Homo sapiens SF3B5 (Splicing factor 3B subunit 5) [Q9BWJ5] (entries 1 to 233 of 700)

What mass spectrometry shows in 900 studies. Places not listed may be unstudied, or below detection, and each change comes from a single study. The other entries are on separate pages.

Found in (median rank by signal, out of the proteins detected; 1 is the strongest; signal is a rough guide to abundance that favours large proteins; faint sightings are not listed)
  telencephalic organoids [rank 160 of 5900 (1 study)]
  HEK293T cells (Homo sapiens with Severe acute respiratory syndrome coronavirus 2) [rank 340 of 5200 (1 study)]
  neural progenitor cells [rank 440 of 7300 (3 studies, 260 to 2600)]
  HMC3 cells [rank 520 of 8100 (2 studies, 400 to 640)]
  double-positive cells [rank 440 of 5800 (1 study)]
  neurons [rank 460 of 5800 (1 study)]
  amniotic fluid cells [rank 340 of 2700 (1 study)]
  glioblastoma primary cells [rank 410 of 3200 (1 study)]
  mobilized peripheral blood CD34+ cells [rank 700 of 8300 (1 study)]
  leukemic stem/progenitor cells [rank 700 of 7800 (1 study)]
  SK-N-BE(2)-C cells [rank 580 of 4700 (1 study)]
  ACH-3P cells [rank 440 of 2600 (1 study)]
  teratoma [rank 520 of 3400 (1 study)]
  OPM-2 cells [rank 810 of 8100 (1 study)]
  NLF cells [rank 540 of 3600 (1 study)]
  NBL-S cells [rank 560 of 3900 (1 study)]
  colon cancer cells [rank 710 of 6100 (1 study)]
  MD55A3 cells [rank 810 of 7700 (1 study)]
  SU-DIPGXIII cells [rank 480 of 2600 (1 study)]
  LP-1 cells [rank 860 of 8100 (1 study)]
  A375R cells [rank 720 of 5600 (1 study)]
  HEK293 Flp-In cells [rank 890 of 8400 (1 study)]
  HMy2.C1R cells [rank 860 of 7700 (1 study)]
  KM12 cells [rank 810 of 6700 (1 study)]
  iPSC-derived retinal pigment epithelium [rank 870 of 7600 (1 study)]
  SK-MEL-239 cells [rank 690 of 4700 (1 study)]
  IMR-90 cells [rank 890 of 7500 (1 study)]
  OCI cells [rank 590 of 2900 (1 study)]
  colorectal cancer organoids [rank 870 of 6200 (3 studies, 670 to 2700)]
  stem cell-derived islets [rank 760 of 4700 (1 study)]
  peripheral blood leukocytes [rank 710 of 4100 (1 study)]
  NCI-H1650 cells [rank 710 of 3300 (1 study)]
  CD34+ hematopoietic stem/progenitor cells [rank 1000 of 7000 (1 study)]
  A549-ACE2 cells (Homo sapiens with Severe acute respiratory syndrome-related coronavirus) [rank 940 of 5700 (1 study)]
  ML-2 cells [rank 970 of 5800 (1 study)]
  HCC1937 cells [rank 830 of 4100 (1 study)]
  BT40 cells [rank 880 of 4600 (1 study)]
  lymphoma cell lines [rank 1200 of 9100 (1 study)]
  HEL cells [rank 960 of 5500 (1 study)]
  A549-ACE2 cells [rank 960 of 5400 (2 studies, 920 to 1000)]
  A549-ACE2 cells (Homo sapiens with Severe acute respiratory syndrome coronavirus 2) [rank 960 of 5400 (2 studies, 920 to 1000)]
  EBC-1 cells [rank 940 of 5000 (2 studies, 640 to 1200)]
  AMO-1 cells [rank 980 of 5300 (1 study)]
  iPSC-derived myoblasts [rank 1000 of 5700 (1 study)]
  HUVEC-CS cells [rank 1000 of 5900 (1 study)]
  OV231 cells [rank 1200 of 7200 (1 study)]
  T-ALL cells [rank 950 of 4800 (2 studies, 380 to 1500)]
  T2 cells [rank 950 of 4700 (1 study)]
  EOL-1 cells [rank 1100 of 5900 (1 study)]
  thymus [rank 780 of 3100 (1 study)]
  RH36 cells [rank 930 of 4300 (1 study)]
  Ewing sarcoma cells [rank 1200 of 7300 (1 study)]
  KG-1 cells [rank 1100 of 6000 (1 study)]
  OVCAR-3 cells [rank 1200 of 7300 (3 studies, 540 to 3900)]
  293T cells [rank 820 of 3200 (1 study)]
  MDA-MB-415 cells [rank 920 of 4000 (1 study)]
  neutrophils [rank 890 of 3800 (2 studies, 600 to 1200)]
  P12-ICHIKAWA cells [rank 860 of 3300 (1 study)]
  Flp-In 293 cells [rank 1300 of 7700 (1 study)]
  BeWo b30 cells [rank 950 of 4000 (1 study)]
  RS4;11 cells [rank 1200 of 5800 (1 study)]
  PLB-985 cells [rank 1200 of 5900 (1 study)]
  HEL92.1.7 cells [rank 1200 of 5800 (1 study)]
  naive pluripotent stem cells [rank 1000 of 4300 (1 study)]
  OCI-AML2 cells [rank 1100 of 5200 (2 studies, 1000 to 1200)]
  Huh7 xenograft tumor (Homo sapiens with Mus musculus) [rank 1000 of 4400 (1 study)]
  HSC-6 cells [rank 890 of 3200 (1 study)]
  KARPAS-45 cells [rank 910 of 3400 (1 study)]
  PL-21 cells [rank 1200 of 5700 (1 study)]
  OCI-AML5 cells [rank 1200 of 5900 (1 study)]
  CCRF-CEM cells [rank 970 of 3600 (1 study)]
  UT-7 cells [rank 1200 of 5900 (1 study)]
  Mono-Mac-6 cells [rank 1300 of 6000 (1 study)]
  Jurkat cells [rank 1200 of 5600 (17 studies, middle half 650 to 1500)]
  ALL-SIL cells [rank 930 of 3300 (1 study)]
  PEO1 cells [rank 1300 of 6300 (1 study)]
  HSMM-C3 cells [rank 1100 of 4100 (1 study)]
  T cells [rank 950 of 3300 (4 studies, 850 to 2200)]
  HSB-2 cells [rank 950 of 3300 (1 study)]
  internal thoracic artery endothelial cells [rank 900 of 3000 (1 study)]
  ERα-CALUX cells [rank 1100 of 4700 (1 study)]
  umbilical cord blood [rank 780 of 2200 (1 study)]
  H1944 cells [rank 860 of 2700 (1 study)]
  MM6 cells [rank 1300 of 5900 (1 study)]
  SKM-1 cells [rank 1300 of 6000 (1 study)]
  H1792 cells [rank 920 of 2900 (1 study)]
  KG-1a cells [rank 1300 of 6000 (1 study)]
  PEER cells [rank 990 of 3400 (1 study)]
  brain endothelial cells [rank 1600 of 8500 (1 study)]
  SK-N-SH cells [rank 980 of 3300 (1 study)]
  A431 cells [rank 1300 of 6200 (4 studies, 590 to 2800)]
  SET-2 cells [rank 1300 of 5900 (1 study)]
  SK-N-BE(2) cells [rank 1300 of 5600 (1 study)]
  H1975 cells [rank 950 of 3000 (1 study)]
  SD-1 cells [rank 1300 of 5700 (1 study)]
  Merkel cell carcinoma xenograft tumor (Homo sapiens with Mus musculus) [rank 1800 of 11000 (1 study)]
  ME-1 cells [rank 1300 of 5800 (1 study)]
  SIG-M5 cells [rank 1300 of 5800 (1 study)]
  MOLT-16 cells [rank 1000 of 3400 (1 study)]
  aortic endothelial cells [rank 1600 of 8600 (1 study)]
  HEK293T cells [rank 1300 of 5300 (37 studies, middle half 920 to 2100)]
  iPSC-derived midbrain progenitor cells [rank 1500 of 6700 (1 study)]
  SW48 cells [rank 1000 of 3400 (1 study)]
  Huh7 cells [rank 1500 of 7200 (9 studies, middle half 1100 to 1700)]
  frontal lobe [rank 980 of 3000 (1 study)]
  NT2-D1 cells [rank 1300 of 4800 (1 study)]
  HL-60 cells [rank 1400 of 5500 (4 studies, 1100 to 2900)]
  H460 cells [rank 1300 of 4800 (2 studies, 830 to 1700)]
  LM3 cells [rank 1300 of 5300 (1 study)]
  Kasumi-1 cells [rank 1300 of 5200 (2 studies, 1200 to 1400)]
  SCC-25 cells [rank 1000 of 3300 (1 study)]
  peripheral blood AML blasts [rank 1400 of 5500 (1 study)]
  SiHa cells (Homo sapiens with Human papillomavirus type 16) [rank 1200 of 3900 (1 study)]
  HPNE cells [rank 1300 of 4900 (1 study)]
  A1847 cells [rank 1200 of 4400 (1 study)]
  acute myeloid leukemia cells [rank 1200 of 4300 (1 study)]
  MOLM-13 cells [rank 1400 of 5800 (3 studies, 1300 to 1800)]
  HaCaT cells [rank 1200 of 3900 (7 studies, 1100 to 2700)]
  IMR-32 cells [rank 1100 of 3200 (1 study)]
  iPSC-derived cardiac cells [rank 1600 of 6800 (1 study)]
  lung microvascular endothelial cells [rank 1300 of 4600 (1 study)]
  OV81.2 cells [rank 1600 of 7200 (1 study)]
  SK-N-SH cells (Homo sapiens with West Nile virus) [rank 1100 of 3200 (1 study)]
  U-87 MG cells [rank 1600 of 7400 (3 studies, 1400 to 1900)]
  B-ALL cells [rank 810 of 1800 (1 study)]
  kidney endothelial cells [rank 1800 of 8500 (1 study)]
  embryonic stem cells [rank 1600 of 7100 (6 studies, 760 to 6100)]
  prostate cancer cells [rank 1700 of 8400 (2 studies, 1500 to 2000)]
  PANC-1 cells [rank 1500 of 6200 (6 studies, 900 to 4000)]
  HEK293 cells [rank 1500 of 6000 (39 studies, middle half 960 to 2600)]
  RPMI-8226 cells [rank 1300 of 4900 (3 studies, 930 to 2700)]
  HAP1 cells [rank 1600 of 7100 (9 studies, middle half 1100 to 2500)]
  OVCAR-8 cells [rank 1500 of 6000 (1 study)]
  pancreatic ductal adenocarcinoma xenograft (Homo sapiens with Mus musculus) [rank 1000 of 2800 (1 study)]
  endothelial colony forming cells [rank 1800 of 8300 (1 study)]
  CD4+ T cells [rank 1700 of 7700 (3 studies, 1500 to 1700)]
  differentiated neural progenitor cells [rank 1500 of 5900 (1 study)]
  SUP-T1 cells [rank 1000 of 2700 (2 studies, 810 to 1200)]
  HUVEC [rank 1800 of 8500 (3 studies, 1600 to 2100)]
  SK-N-SH cells (Homo sapiens with Japanese encephalitis virus) [rank 1100 of 3200 (1 study)]
  SK-N-BE(2) cells (Homo sapiens with Human alphaherpesvirus 3) [rank 1500 of 5600 (1 study)]
  A549 cells (Homo sapiens with Human adenovirus C serotype 5) [rank 1500 of 5600 (1 study)]
  LN-18 cells [rank 940 of 2300 (1 study)]
  143B cells [rank 1300 of 4500 (1 study)]
  memory T cells [rank 1500 of 5500 (1 study)]
  iPSC-derived neural stem cells (Homo sapiens with Dengue virus) [rank 770 of 1500 (1 study)]
  HMEC-1 cells [rank 1200 of 3300 (1 study)]
  hESC-derived organoids [rank 1700 of 7200 (1 study)]
  MM.1S cells [rank 1500 of 5400 (7 studies, 800 to 5000)]
  pluripotent stem cell-derived neurons [rank 1300 of 4100 (1 study)]
  SK-BR-3 cells [rank 1500 of 5600 (3 studies, 940 to 3500)]
  Caki-1 cells [rank 1200 of 3400 (1 study)]
  liver endothelial cells [rank 1900 of 8400 (1 study)]
  cardiac endothelial cells [rank 1900 of 8400 (1 study)]
  QBI-293 cells [rank 1700 of 7000 (1 study)]
  iPSC-derived neural stem cells [rank 790 of 1500 (1 study)]
  SEM cells [rank 1900 of 8100 (1 study)]
  pluripotent stem cells [rank 1600 of 5600 (1 study)]
  SKOV3-IP1 cells [rank 1600 of 6300 (1 study)]
  lung endothelial cells [rank 1900 of 8500 (1 study)]
  brainstem organoids [rank 1100 of 3000 (1 study)]
  cancer cell lines [rank 1700 of 6900 (2 studies, 1300 to 2200)]
  DLD-1 cells [rank 1400 of 4600 (7 studies, 1100 to 3200)]
  HGEK-16 gingival keratinocytes (Homo sapiens with Aggregatibacter aphrophilus with Aggregatibacter actinomycetemcomitans) [rank 1200 of 3300 (1 study)]
  THP-1 cells [rank 1500 of 5000 (10 studies, middle half 1200 to 2300)]
  BxPC-3 cells [rank 1200 of 3300 (3 studies, 1200 to 1400)]
  induced hepatocytes [rank 1600 of 5900 (1 study)]
  LPS141 cells [rank 1700 of 6600 (1 study)]
  Hep3B2.1-7 cells [rank 1700 of 6600 (1 study)]
  WaGa cells (Homo sapiens with Merkel cell polyomavirus) [rank 1400 of 4200 (1 study)]
  U251 cells [rank 1600 of 5400 (3 studies, 1300 to 1800)]
  LOUCY cells [rank 1300 of 3600 (1 study)]
  alveolar type 2 epithelial cells [rank 1100 of 2600 (1 study)]
  VL-17A cells [rank 1700 of 6100 (1 study)]
  HPB-ALL cells [rank 1200 of 3200 (1 study)]
  patient-derived glioblastoma cells [rank 1400 of 4100 (1 study)]
  THP-1 cells (Homo sapiens with Semliki Forest virus) [rank 1500 of 4900 (1 study)]
  bronchial epithelial cells [rank 1600 of 5500 (1 study)]
  hTERT RPE-1 cells [rank 1900 of 7800 (2 studies, 730 to 3100)]
  PNT1A cells [rank 1600 of 5300 (1 study)]
  naive T cells [rank 1600 of 5400 (1 study)]
  GAMG cells [rank 1800 of 7000 (2 studies, 1300 to 2400)]
  PeTa cells [rank 1300 of 3700 (1 study)]
  A2780 cells [rank 1700 of 6100 (4 studies, 1400 to 3000)]
  ACHN cells [rank 1300 of 3400 (1 study)]
  SH-SY5Y cells [rank 1900 of 7100 (13 studies, middle half 1300 to 3500)]
  bronchial epithelial cells (Homo sapiens with Severe acute respiratory syndrome-related coronavirus) [rank 1600 of 5400 (1 study)]
  iPSC-derived cardiomyocytes [rank 1800 of 6200 (5 studies, 700 to 4300)]
  CD34+ bone marrow cells [rank 1400 of 4100 (1 study)]
  coronary artery endothelial cells [rank 1500 of 4700 (3 studies, 830 to 3000)]
  jejunal enteroids [rank 1800 of 6700 (1 study)]
  pancreatic cancer cells [rank 1800 of 6300 (3 studies, 1400 to 2000)]
  organotypic epidermis [rank 1800 of 6700 (1 study)]
  HK-2 cells [rank 1500 of 4600 (2 studies, 790 to 2300)]
  monocytes [rank 1400 of 3900 (1 study)]
  MV4-11 cells [rank 1800 of 6000 (5 studies, 700 to 2800)]
  JeKo-1 cells [rank 1700 of 5500 (1 study)]
  HGEK-16 gingival keratinocytes (Homo sapiens with Aggregatibacter aphrophilus) [rank 1300 of 3300 (1 study)]
  Huh7 cells (Homo sapiens with Dengue virus) [rank 980 of 1800 (1 study)]
  SK-MEL-28 cells [rank 1900 of 7000 (2 studies, 1600 to 2200)]
  SK-OV-3 cells [rank 1300 of 3400 (6 studies, 310 to 3200)]
  CuFi-5 cells [rank 1400 of 3700 (1 study)]
  PC-3 cells [rank 1800 of 6300 (6 studies, 1400 to 2600)]
  endothelial cells [rank 1500 of 4300 (1 study)]
  HGEK-16 gingival keratinocytes (Homo sapiens with Aggregatibacter actinomycetemcomitans) [rank 1300 of 3300 (1 study)]
  H1299 cells [rank 1800 of 5900 (2 studies, 1500 to 2000)]
  22Rv1 cells [rank 1700 of 5100 (8 studies, middle half 1100 to 3600)]
  Ramos cells [rank 1600 of 4500 (5 studies, 960 to 2500)]
  H9 embryonic stem cells [rank 1600 of 4600 (1 study)]
  NB4 cells [rank 1600 of 4900 (2 studies, 1100 to 2200)]
  lung [rank 1800 of 5800 (5 studies, 1400 to 4000)]
  RCC4 cells [rank 1900 of 6300 (1 study)]
  451Lu cells [rank 1500 of 4000 (1 study)]
  induced pluripotent stem cells [rank 1900 of 6400 (14 studies, middle half 1300 to 2100)]
  HT-29 cells [rank 2200 of 8300 (4 studies, 1000 to 2800)]
  SK-MEL-2 cells [rank 1900 of 6600 (1 study)]
  2102Ep cells [rank 1300 of 3200 (1 study)]
  ovarian tumor [rank 2000 of 7300 (3 studies, 1700 to 4100)]
  RPE1 cells [rank 1300 of 3000 (3 studies, 1100 to 1600)]
  tonsil [rank 1700 of 5000 (1 study)]
  trophoblast stem cells [rank 1700 of 5200 (2 studies, 1400 to 2100)]
  HGEK-16 gingival keratinocytes [rank 1300 of 3100 (1 study)]
  U937 cells [rank 1700 of 5400 (6 studies, 1300 to 2700)]
  peripheral blood leukemia cells [rank 1800 of 5600 (3 studies, 1400 to 1800)]
  monocyte-derived macrophages [rank 1800 of 5700 (5 studies, 1500 to 2600)]
  intrahepatic cholangiocarcinoma cell lines [rank 1200 of 2700 (1 study)]
  umbilical vein endothelial cells [rank 1800 of 5400 (5 studies, 1300 to 3700)]
  blood outgrowth endothelial cells [rank 2200 of 8300 (1 study)]
  renal proximal tubular epithelial cells (Homo sapiens with BK polyomavirus) [rank 1900 of 6400 (1 study)]
  bronchial epithelial cells (Homo sapiens with Severe acute respiratory syndrome coronavirus 2) [rank 1800 of 5400 (1 study)]
  neural stem cell spheroids [rank 1200 of 2600 (1 study)]
  LS174T cells [rank 1700 of 4700 (2 studies, 1000 to 2300)]
  renal proximal tubular epithelial cells [rank 1900 of 6400 (1 study)]